**Serum metabolites of fed diabetic dogs compared with fed healthy dogs**

Adult dogs with naturally occurring diabetes and healthy dogs, breed-matched where possible, were bled after a meal and their serum analysed with a targeted panel of amino acids and tryptophan metabolites. Canine diabetes is usually insulin-deficient and is considered a natural model of human type 1 diabetes. Indoxyl sulfate in the panel derives from indole made by gut bacteria from dietary tryptophan.

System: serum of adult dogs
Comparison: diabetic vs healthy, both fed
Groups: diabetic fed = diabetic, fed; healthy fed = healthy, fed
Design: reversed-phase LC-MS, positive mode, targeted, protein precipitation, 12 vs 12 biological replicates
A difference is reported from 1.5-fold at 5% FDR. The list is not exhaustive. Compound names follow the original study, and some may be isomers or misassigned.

Of 20 compounds tested, 5 were higher and 2 lower in “diabetic fed” than in “healthy fed”.

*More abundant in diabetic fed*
2-Hydroxyisobutyric acid — 2.8x
Citramalic acid — 1.9x
Valine — 1.7x
Isoleucine — 1.6x
GABA — 1.5x

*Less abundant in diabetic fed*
Indoxyl sulfate — 3.8x
Kynurenine — 1.6x

2-Hydroxyisobutyric acid, citramalic acid, valine and isoleucine are higher in diabetic dogs, while indoxyl sulfate is markedly lower and kynurenine modestly lower. Timing after the meal was matched only approximately, and diabetic dogs may have been on insulin or other medications.